Title: Drosophila melanogaster Pyruvate dehydrogenase E1 component subunit alpha (Pdha) [Q7KVX1]

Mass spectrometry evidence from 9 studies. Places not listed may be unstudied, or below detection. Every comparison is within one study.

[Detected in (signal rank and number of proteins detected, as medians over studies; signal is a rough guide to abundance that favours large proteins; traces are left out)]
- whole body  #84 of 4300 (2 studies, 58 to 110)
- flight muscle  #67 of 2200 (1 study)
- head  #180 of 5100 (2 studies, 140 to 220)
- larva  #340 of 5000 (1 study)
- prepupa  #450 of 6900 (1 study)

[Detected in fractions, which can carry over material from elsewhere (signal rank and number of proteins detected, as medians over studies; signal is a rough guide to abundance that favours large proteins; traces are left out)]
- brain, mitochondria  #99 of 2000 (1 study)
- Kc167 cells, nucleus  #330 of 3600 (1 study)

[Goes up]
- dissected guts of adult male Drosophila melanogaster; P. entomophila infection (6 h) vs uninfected: 1.9x (n=5)
- dissected guts of adult male Drosophila melanogaster; P. entomophila infection (16 h) vs uninfected: 2.3x (n=5)
- dissected guts of adult female Drosophila melanogaster; P. entomophila infection (16 h) vs uninfected: 2.3x (n=5)

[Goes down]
- indirect flight muscles of adult Drosophila melanogaster; salm knockdown vs wild type: 2.6x (n=2)

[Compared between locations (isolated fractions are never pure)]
- Drosophila melanogaster; jump muscle vs flight muscle: 10x lower (n=2)